Title: Ammecr1l (AMMECR1-like protein), Mus musculus [Q8JZZ6]

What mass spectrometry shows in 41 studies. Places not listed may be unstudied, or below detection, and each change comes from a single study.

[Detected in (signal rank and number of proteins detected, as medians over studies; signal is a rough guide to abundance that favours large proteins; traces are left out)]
* B cells [no. 3700 of 7500 (1 study)]
* blood progenitor cells [no. 4100 of 8300 (1 study)]
* neuroblastoma tumor [no. 4100 of 8200 (2 studies, 3300 to 4800)]
* small intestine [no. 3800 of 6900 (1 study)]
* T cells [no. 3600 of 6100 (1 study)]
* embryonic fibroblasts [no. 4100 of 7700 (3 studies, 3400 to 5200)]
* pancreatic cancer organoids [no. 3500 of 5100 (1 study)]
* embryonic stem cells [no. 3700 of 5700 (4 studies, 3400 to 4700)]
* anterior presomitic mesoderm [no. 4400 of 7500 (1 study)]
* spinal cord macrophages [no. 4700 of 8400 (1 study)]
* posterior presomitic mesoderm [no. 4500 of 7400 (1 study)]
* podocytes [no. 4500 of 7400 (1 study)]
* somites [no. 4600 of 7500 (1 study)]
* ML-1 cells [no. 4400 of 7000 (1 study)]
* tenocytes [no. 4200 of 6200 (1 study)]
* BV-2 cells [no. 4800 of 8100 (1 study)]
* CD4+ T cells [no. 4800 of 7400 (3 studies, 3600 to 5000)]
* CD8+ T cells [no. 5000 of 7800 (2 studies, 4700 to 5200)]
* liver [no. 5100 of 8300 (4 studies, 3200 to 6100)]
* microglia [no. 4900 of 7400 (1 study)]
* hematopoietic progenitor cells [no. 4600 of 6600 (1 study)]
* IMG microglial cells [no. 5200 of 8100 (1 study)]
* pancreas [no. 5200 of 7900 (1 study)]

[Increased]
* primary B cells from mouse lymph nodes, activated in culture | LPS + IL-4 stimulation vs naive | 8.3x (n=3)
* CD19+ B cells sorted from lymph nodes of adult C57BL/6 mice | LPS and IL-4 (24 h) vs naive | 2x (n=3)
* B cells purified from lymph nodes of adult C57BL/6 mice | anti-CD40 + IL-4 (40 h) vs naive | 2.4x (n=3)
* B cells purified from lymph nodes of adult C57BL/6 mice | anti-IgM + anti-CD40 (40 h) vs naive | 2.4x (n=3)
* B cells purified from lymph nodes of adult C57BL/6 mice | anti-IgM + anti-CD40 + IL-4 (40 h) vs naive | 2.6x (n=3)
* B cells purified from lymph nodes of adult C57BL/6 mice | anti-IgM + IL-4 (40 h) vs naive | 3.1x (n=3)
* CD8+ T cells from wild-type mice | CD3/CD28 stimulation for 48 h vs not stimulated, Foxk1 knockout | 1.6x (n=4)
* mouse embryonic fibroblasts and early iPSC colonies during reprogramming with Yamanaka factors | day 3 vs day 0 of reprogramming, CYLD-deficient | 2.1x (n=3)
* mouse embryonic stem cells (E14TG2a) differentiated towards epiblast-like cells | 72 h of epiblast-like cell induction vs untreated | 1.8x (n=4)
* mouse embryonic stem cell-derived gastruloids | 96 h vs 0 h | quantified only in 96 h (n=3)
* mouse embryonic stem cell-derived gastruloids | 120 h vs 0 h | quantified only in 120 h (n=3)
* sorted male germ cells from mouse testis | early pachytene vs zygotene spermatocytes | 2x (n=3)

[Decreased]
* sorted male germ cells from mouse testis | early diplotene vs late pachytene spermatocytes | 1.5x (n=3)

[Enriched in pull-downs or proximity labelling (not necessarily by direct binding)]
* streptavidin pull-downs from mouse embryonic stem cells stably expressing BirA* fusion proteins | BirA*-LSD1 pull-down vs BirA*-NLS, retinoic acid for 24 h | 3x (n=4)
* streptavidin pull-downs from mouse embryonic stem cells stably expressing BirA* fusion proteins | BirA*-LSD1 pull-down vs BirA*-NLS, retinoic acid for 66 h | 2.9x (n=4)

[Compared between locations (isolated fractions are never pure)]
* Mus musculus | pDC vs cDC1 | quantified only in pDC (n=4)

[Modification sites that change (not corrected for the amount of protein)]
* S74 phosphorylation (Q8JZZ6): mouse 3T3-L1 adipocytes differentiated in culture | dexamethasone vs untreated, both insulin-stimulated | 1.9x lower (n=4)
* S74 phosphorylation (Q8JZZ6): mouse embryonic stem cells grown in SILAC medium | etoposide (0.5 µM, 4 h) vs untreated | 1.9x lower (n=2)